**Sema4b Semaphorin 4B in Rattus norvegicus**

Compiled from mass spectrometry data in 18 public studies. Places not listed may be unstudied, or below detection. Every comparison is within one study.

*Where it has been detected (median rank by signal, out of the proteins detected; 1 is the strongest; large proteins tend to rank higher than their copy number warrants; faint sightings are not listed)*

urine | no. 770 of 1900 (1 study)
cerebrospinal fluid | no. 580 of 990 (1 study)
spinal cord | no. 1800 of 7100 (1 study)
cardiomyocytes | no. 1800 of 4000 (1 study)
kidney | no. 2500 of 7300 (3 studies, 2400 to 3000)
INS-1E cells | no. 4500 of 10000 (1 study)
heart | no. 3600 of 6500 (2 studies, 3400 to 3800)
frontal cortex | no. 3100 of 4800 (1 study)
hippocampus | no. 4300 of 8500 (2 studies, 3500 to 5100)
cerebellum molecular layer | no. 3500 of 5100 (1 study)
neurointermediate lobe of pituitary | no. 4300 of 7400 (2 studies, 3200 to 5300)
heart primordium | no. 4600 of 7200 (1 study)
primitive heart tube | no. 4700 of 7100 (1 study)

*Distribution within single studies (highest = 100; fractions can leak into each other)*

fractions of INS-1E cells: nucleus 100, membranes 95, whole 84, cytoplasm 21

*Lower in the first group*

rat INS-1E insulinoma cells; thapsigargin 200 nM (4 h) vs untreated: 2-fold (n=2)
rat INS-1E insulinoma cells; thapsigargin 200 nM (16 h) vs untreated: 3-fold (n=2)
rat INS-1E insulinoma cells; thapsigargin 200 nM (24 h) vs untreated: 3.1-fold (n=2)
membrane-enriched fraction of rat L6 myoblast cell line differentiated into myotubes; 1 day of differentiation vs undifferentiated myoblasts: 2.6-fold (n=3)
membrane-enriched fraction of rat L6 myoblast cell line differentiated into myotubes; 3 days of differentiation vs undifferentiated myoblasts: 3.2-fold (n=3)
membrane-enriched fraction of rat L6 myoblast cell line differentiated into myotubes; 7-day myotubes vs undifferentiated myoblasts: 3.4-fold (n=3)
neonatal rat ventricular myocytes in culture; Tbx18 transduction vs GFP transduction: 1.4-fold (n=5)

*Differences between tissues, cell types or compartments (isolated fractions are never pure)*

Rattus norvegicus INS-1E cells; cytoplasm vs total lysate: 6.2-fold lower (n=3)